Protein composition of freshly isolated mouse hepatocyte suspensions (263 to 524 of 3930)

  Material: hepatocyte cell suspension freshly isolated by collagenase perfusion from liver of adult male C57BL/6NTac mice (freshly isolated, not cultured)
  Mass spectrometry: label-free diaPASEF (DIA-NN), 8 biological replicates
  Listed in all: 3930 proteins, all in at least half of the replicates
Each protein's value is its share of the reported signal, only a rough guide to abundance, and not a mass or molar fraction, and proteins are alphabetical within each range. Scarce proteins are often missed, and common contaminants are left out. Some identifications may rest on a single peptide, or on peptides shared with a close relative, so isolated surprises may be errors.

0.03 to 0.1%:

| Gene | Name |
| --- | --- |
| Abhd14b | Putative protein-lysine deacylase ABHD14B |
| Acaa1a | 3-ketoacyl-CoA thiolase A, peroxisomal |
| Acaa1b/Acaa1a | 3-ketoacyl-CoA thiolase B, peroxisomal |
| Acat1 | Acetyl-CoA acetyltransferase, mitochondrial |
| Acin1 | Apoptotic chromatin condensation inducer in the nucleus |
| Acox1 | Peroxisomal acyl-coenzyme A oxidase 1 |
| Acsm1 | Acyl-coenzyme A synthetase ACSM1, mitochondrial |
| Actc1 | Actin, alpha cardiac muscle 1 |
| Actn4 | Alpha-actinin-4 |
| Ahsg | Alpha-2-HS-glycoprotein |
| Ak4 | Adenylate kinase 4, mitochondrial |
| Akr1a1 | Aldo-keto reductase family 1 member A1 |
| Akr1c6 | Estradiol 17 beta-dehydrogenase 5 |
| Alcam | CD166 antigen |
| Aldh1l1 | Cytosolic 10-formyltetrahydrofolate dehydrogenase |
| Aldh4a1 | Delta-1-pyrroline-5-carboxylate dehydrogenase, mitochondrial |
| Aldh6a1 | Methylmalonate-semialdehyde/malonate-semialdehyde dehydrogenase [acylating], mitochondrial |
| Anp32b | Acidic leucine-rich nuclear phosphoprotein 32 family member B |
| Anxa7 | Annexin A7 |
| Apoa2 | Apolipoprotein A-II |
| Arpc4 | Actin-related protein 2/3 complex subunit 4 |
| Arpc5 | Actin-related protein 2/3 complex subunit 5 |
| Arpc5l | Actin-related protein 2/3 complex subunit 5-like protein |
| Arpp19/Ensa | cAMP-regulated phosphoprotein 19 |
| Asgr2 | Asialoglycoprotein receptor 2 |
| Asl | Argininosuccinate lyase |
| Atp1a1 | Sodium/potassium-transporting ATPase subunit alpha-1 |
| Atp1b1 | Sodium/potassium-transporting ATPase subunit beta-1 |
| Atp5mf | ATP synthase F(0) complex subunit f, mitochondrial |
| Atp6v1e1 | V-type proton ATPase subunit E 1 |
| B2m | Beta-2-microglobulin |
| Bag3 | BAG family molecular chaperone regulator 3 |
| Banf1 | Barrier-to-autointegration factor |
| Bclaf1 | Bcl-2-associated transcription factor 1 |
| Bid | BH3-interacting domain death agonist |
| Bola1 | BolA-like protein 1 |
| Bst2 | Bone marrow stromal antigen 2 |
| Btf3 | Transcription factor BTF3 |
| Btf3l4 | Transcription factor BTF3 homolog 4 |
| Cadm1 | Cell adhesion molecule 1 |
| Carhsp1 | Calcium-regulated heat stable protein 1 |
| Cd82 | CD82 antigen |
| Cdv3 | Protein CDV3 |
| Ces1d | Carboxylesterase 1D |
| Ces1f | Carboxylesterase 1F |
| Ces2c | Acylcarnitine hydrolase |
| Ces3b | Carboxylesterase 3B |
| Cfl1/Cfl2 | Cofilin-1 |
| Cgn | Cingulin |
| Chchd2 | Coiled-coil-helix-coiled-coil-helix domain-containing protein 2 |
| Chchd4 | Mitochondrial intermembrane space import and assembly protein 40 |
| Chmp4b | Charged multivesicular body protein 4b |
| Cisd1 | CDGSH iron-sulfur domain-containing protein 1 |
| Cisd2 | CDGSH iron-sulfur domain-containing protein 2 |
| Clint1 | Clathrin interactor 1 |
| Clu | Clusterin |
| Cmc1 | COX assembly mitochondrial protein homolog |
| Cnbp | CCHC-type zinc finger nucleic acid binding protein |
| Cnn3 | Calponin-3 |
| Commd3 | COMM domain-containing protein 3 |
| Cox17 | Cytochrome c oxidase copper chaperone |
| Cr1l | Complement component receptor 1-like protein |
| Crip2 | Cysteine-rich protein 2 |
| Crk | Adapter molecule crk |
| Cstf2 | Cleavage stimulation factor subunit 2 |
| Cth | Cystathionine gamma-lyase |
| Ctnna1 | Catenin alpha-1 |
| Ctsa | Lysosomal protective protein |
| Ctsd | Cathepsin D |
| Cxadr | Coxsackievirus and adenovirus receptor homolog |
| Cyp2d9 | Cytochrome P450 2D9 |
| Cyp2e1 | Cytochrome P450 2E1 |
| Cyp2f2 | Cytochrome P450 2F2 |
| Czib | CXXC motif containing zinc binding protein |
| Dbnl | Drebrin-like protein |
| Dbt | Lipoamide acyltransferase component of branched-chain alpha-keto acid dehydrogenase complex, mitochondrial |
| Ddrgk1 | DDRGK domain-containing protein 1 |
| Decr1 | 2,4-dienoyl-CoA reductase [(3E)-enoyl-CoA-producing], mitochondrial |
| Dld | Dihydrolipoyl dehydrogenase, mitochondrial |
| Dr1 | Protein Dr1 |
| Ece1 | Endothelin-converting enzyme 1 |
| Ech1 | Delta(3,5)-Delta(2,4)-dienoyl-CoA isomerase, mitochondrial |
| Eci1 | Enoyl-CoA delta isomerase 1, mitochondrial |
| Eef2 | Elongation factor 2 |
| Efhd2 | EF-hand domain-containing protein D2 |
| Egfr | Epidermal growth factor receptor |
| Eif1 | Eukaryotic translation initiation factor 1 |
| Eif4ebp1 | Eukaryotic translation initiation factor 4E-binding protein 1 |
| Eif4g1 | Eukaryotic translation initiation factor 4 gamma 1 |
| Eif5 | Eukaryotic translation initiation factor 5 |
| Eny2 | Transcription and mRNA export factor ENY2 |
| Ephx2 | Bifunctional epoxide hydrolase 2 |
| Fah | Fumarylacetoacetase |
| Fam136a | Protein FAM136A |
| Fam162a | Protein FAM162A |
| Fcgrt | IgG receptor FcRn large subunit p51 |
| Fdx2 | Ferredoxin-2, mitochondrial |
| Fga | Fibrinogen alpha chain |
| Fkbp11 | Peptidyl-prolyl cis-trans isomerase FKBP11 |
| Fkbp3 | Peptidyl-prolyl cis-trans isomerase FKBP3 |
| Ftl1 | Ferritin light chain 1 |
| Fubp1 | Far upstream element-binding protein 1 |
| Fxn | Frataxin, mitochondrial |
| G3bp1 | Ras GTPase-activating protein-binding protein 1 |
| Gadd45gip1 | Large ribosomal subunit protein mL64 |
| Gcsh | Glycine cleavage system H protein, mitochondrial |
| Glul | Glutamine synthetase |
| Glyat | Glycine N-acyltransferase |
| Gng12 | Guanine nucleotide-binding protein G(I)/G(S)/G(O) subunit gamma-12 |
| Gnmt | Glycine N-methyltransferase |
| Gpd1 | Glycerol-3-phosphate dehydrogenase [NAD(+)], cytoplasmic |
| Grn | Progranulin |
| Grpel1 | GrpE protein homolog 1, mitochondrial |
| Gstz1 | Maleylacetoacetate isomerase |
| H1-2/H1-3 | Histone H1.2 |
| H1-5 | Histone H1.5 |
| H2-D1 | H-2 class I histocompatibility antigen, D-B alpha chain |
| H2az1/H2az2/H2ac20/… | Histone H2A.Z |
| Habp4 | Intracellular hyaluronan-binding protein 4 |
| Hadhb | Trifunctional enzyme subunit beta, mitochondrial |
| Hagh | Hydroxyacylglutathione hydrolase, mitochondrial |
| Hdgf | Hepatoma-derived growth factor |
| Hmgn5 | High mobility group nucleosome-binding domain-containing protein 5 |
| Hmox2 | Heme oxygenase 2 |
| Hnrnpa3 | Heterogeneous nuclear ribonucleoprotein A3 |
| Hnrnpd/Hnrnpdl | Heterogeneous nuclear ribonucleoprotein D0 |
| Hnrnpf | Heterogeneous nuclear ribonucleoprotein F |
| Hopx | Homeodomain-only protein |
| Hp | Haptoglobin |
| Hpd | 4-hydroxyphenylpyruvate dioxygenase |
| Idh3a | Isocitrate dehydrogenase [NAD] subunit alpha, mitochondrial |
| Idi1 | Isopentenyl-diphosphate Delta-isomerase 1 |
| Isca2 | Iron-sulfur cluster assembly 2 homolog, mitochondrial |
| Khsrp | Far upstream element-binding protein 2 |
| Lamp1 | Lysosome-associated membrane glycoprotein 1 |
| Lamtor5 | Ragulator complex protein LAMTOR5 |
| Ldha | L-lactate dehydrogenase A chain |
| Lgals1 | Galectin-1 |
| Lmna | Prelamin-A/C |
| Lonp1 | Lon protease homolog, mitochondrial |
| Lrp1 | Prolow-density lipoprotein receptor-related protein 1 |
| Man2b1 | Lysosomal alpha-mannosidase |
| Map4 | Microtubule-associated protein 4 |
| Mbl2 | Mannose-binding protein C |
| Mdh2 | Malate dehydrogenase, mitochondrial |
| Mia2 | Melanoma inhibitory activity protein 2 |
| Mia3 | Transport and Golgi organization protein 1 homolog |
| Mien1 | Migration and invasion enhancer 1 |
| Mix23 | Protein MIX23 |
| Mmab | Corrinoid adenosyltransferase MMAB |
| Mrpl40 | Large ribosomal subunit protein mL40 |
| Mrpl41 | Large ribosomal subunit protein mL41 |
| Mrpl50 | Large ribosomal subunit protein mL50 |
| Mrpl58 | Large ribosomal subunit protein mL62 |
| Mrps6 | Small ribosomal subunit protein bS6m |
| Mrrf | Ribosome-recycling factor, mitochondrial |
| Mtatp8 | ATP synthase F(0) complex subunit 8 |
| Mug1 | Murinoglobulin-1 |
| Mycbp | c-Myc-binding protein |
| Nap1l4 | Nucleosome assembly protein 1-like 4 |
| Napg | Gamma-soluble NSF attachment protein |
| Ndufa2 | NADH dehydrogenase [ubiquinone] 1 alpha subcomplex subunit 2 |
| Ndufa8 | NADH dehydrogenase [ubiquinone] 1 alpha subcomplex subunit 8 |
| Ndufb10 | NADH dehydrogenase [ubiquinone] 1 beta subcomplex subunit 10 |
| Ndufb7 | NADH dehydrogenase [ubiquinone] 1 beta subcomplex subunit 7 |
| Ndufb8 | NADH dehydrogenase [ubiquinone] 1 beta subcomplex subunit 8, mitochondrial |
| Ndufs4 | NADH dehydrogenase [ubiquinone] iron-sulfur protein 4, mitochondrial |
| Nme1/Nme2 | Nucleoside diphosphate kinase A |
| Nme2 | Nucleoside diphosphate kinase B |
| Nolc1 | Nucleolar and coiled-body phosphoprotein 1 |
| Npc2 | NPC intracellular cholesterol transporter 2 |
| Nsfl1c | NSFL1 cofactor p47 |
| Nudc | Nuclear migration protein nudC |
| Ostf1 | Osteoclast-stimulating factor 1 |
| Otc | Ornithine transcarbamylase, mitochondrial |
| Pacsin2 | Protein kinase C and casein kinase substrate in neurons protein 2 |
| Pacsin3 | Protein kinase C and casein kinase II substrate protein 3 |
| Palmd | Palmdelphin |
| Pbld2 | Phenazine biosynthesis-like domain-containing protein 2 |
| Pcbp1 | Poly(rC)-binding protein 1 |
| Pcyt1a | Choline-phosphate cytidylyltransferase A |
| Pdhx | Pyruvate dehydrogenase protein X component, mitochondrial |
| Pdia4 | Protein disulfide-isomerase A4 |
| Pdlim1 | PDZ and LIM domain protein 1 |
| Pfdn2 | Prefoldin subunit 2 |
| Pfdn6 | Prefoldin subunit 6 |
| Pgrmc2 | Membrane-associated progesterone receptor component 2 |
| Phb1 | Prohibitin 1 |
| Plpbp | Pyridoxal phosphate homeostasis protein |
| Ppa1 | Inorganic pyrophosphatase |
| Prdx3 | Thioredoxin-dependent peroxide reductase, mitochondrial |
| Psma5 | Proteasome subunit alpha type-5 |
| Psmd9 | 26S proteasome non-ATPase regulatory subunit 9 |
| Ptms | Parathymosin |
| Pyurf | Protein preY, mitochondrial |
| Q5EBG8 | Uncharacterized protein C1orf50 homolog |
| Q8VE95 | UPF0598 protein C8orf82 homolog |
| Rab9a | Ras-related protein Rab-9A |
| Ranbp1 | Ran-specific GTPase-activating protein |
| Rbbp4/Rbbp7 | Histone-binding protein RBBP4 |
| Rhoa | Transforming protein RhoA |
| Rmdn3 | Regulator of microtubule dynamics protein 3 |
| Rnh1 | Ribonuclease inhibitor |
| Rpl17 | Large ribosomal subunit protein uL22 |
| Rpl19 | Large ribosomal subunit protein eL19 |
| Rpl31 | Large ribosomal subunit protein eL31 |
| Rps20 | Small ribosomal subunit protein uS10 |
| Rps5 | Small ribosomal subunit protein uS7 |
| Sae1 | SUMO-activating enzyme subunit 1 |
| Safb2 | Scaffold attachment factor B2 |
| Sdhaf2 | Succinate dehydrogenase assembly factor 2, mitochondrial |
| Sdhaf4 | Succinate dehydrogenase assembly factor 4, mitochondrial |
| Sec61g | Protein transport protein Sec61 subunit gamma |
| Serpina3k | Serine protease inhibitor A3K |
| Sf1 | Splicing factor 1 |
| Sf3a3 | Splicing factor 3A subunit 3 |
| Sgta | Small glutamine-rich tetratricopeptide repeat-containing protein alpha |
| Sh3bgrl | Adapter Sh3bgrl |
| Skp1 | S-phase kinase-associated protein 1 |
| Slirp | SRA stem-loop-interacting RNA-binding protein, mitochondrial |
| Sod2 | Superoxide dismutase [Mn], mitochondrial |
| Srsf2 | Serine/arginine-rich splicing factor 2 |
| Srsf3 | Serine/arginine-rich splicing factor 3 |
| Srsf5/Srsf6/Srsf4 | Serine/arginine-rich splicing factor 5 |
| Stard5 | StAR-related lipid transfer protein 5 |
| Stx12 | Syntaxin-12 |
| Sumo3 | Small ubiquitin-related modifier 3 |
| Synj2bp | Synaptojanin-2-binding protein |
| Tagln2 | Transgelin-2 |
| Tbca | Tubulin-specific chaperone A |
| Tcea1 | Transcription elongation factor A protein 1 |
| Tf | Serotransferrin |
| Thrap3 | Thyroid hormone receptor-associated protein 3 |
| Thrsp | Thyroid hormone-inducible hepatic protein |
| Timm10 | Mitochondrial import inner membrane translocase subunit Tim10 |
| Timm8b | Mitochondrial import inner membrane translocase subunit Tim8 B |
| Tkfc | Triokinase/FMN cyclase |
| Tmem109 | Voltage-gated monoatomic cation channel TMEM109 |
| Tnks1bp1 | 182 kDa tankyrase-1-binding protein |
| Tor1aip1 | Torsin-1A-interacting protein 1 |
| Tpd52 | Tumor protein D52 |
| Tpm4 | Tropomyosin alpha-4 chain |
| Tpr | Nucleoprotein TPR |
| Trmt112 | Multifunctional methyltransferase subunit TRM112-like protein |
| Tst | Thiosulfate sulfurtransferase |
| Tuba4a/Tuba1c | Tubulin alpha-4A chain |
| Tufm | Elongation factor Tu, mitochondrial |
| Txndc12 | Thioredoxin domain-containing protein 12 |
| Txndc15 | Thioredoxin domain-containing protein 15 |
| Txndc17 | Thioredoxin domain-containing protein 17 |
| Ubap2l | Ubiquitin-associated protein 2-like |
| Ube2n | Ubiquitin-conjugating enzyme E2 N |
| Ube2v2 | Ubiquitin-conjugating enzyme E2 variant 2 |
| Uchl3 | Ubiquitin carboxyl-terminal hydrolase isozyme L3 |
| Ugt2b17 | UDP-glucuronosyltransferase 2B17 |
| Uox | Uricase |
| Urah | 5-hydroxyisourate hydrolase |
| Vapa | Vesicle-associated membrane protein-associated protein A |
| Vcl | Vinculin |
| Vdac3 | Non-selective voltage-gated ion channel VDAC3 |
| Yap1 | Transcriptional coactivator YAP1 |
| Zc3h15 | Zinc finger CCCH domain-containing protein 15 |